**argS – Arginine--tRNA ligase in Staphylococcus aureus**

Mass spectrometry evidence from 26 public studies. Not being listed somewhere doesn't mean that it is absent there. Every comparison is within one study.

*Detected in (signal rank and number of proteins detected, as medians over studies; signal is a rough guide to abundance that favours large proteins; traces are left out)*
- cultured cells	no. 190 of 1300 (22 studies, middle half 130 to 240)

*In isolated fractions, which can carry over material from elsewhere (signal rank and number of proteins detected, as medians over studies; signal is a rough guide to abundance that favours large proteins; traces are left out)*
- cultured cells, insoluble fraction	no. 46 of 600 (1 study)
- cultured cells, cell surface	no. 150 of 750 (1 study)
- cultured cells, culture medium	no. 160 of 800 (3 studies, 130 to 260)
- cultured cells, cytoplasm	no. 190 of 730 (1 study)

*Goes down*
- nanopillar surface NW-850-5 vs smooth titanium control surface — Staphylococcus aureus Newman cells recovered from titanium discs after 24 h — 1.6× (n=3)
- monensin-resistant mutant 2 vs susceptible parent strain — Staphylococcus aureus USA300 JE2 strains grown in Mueller-Hinton broth — 1.4× (n=2)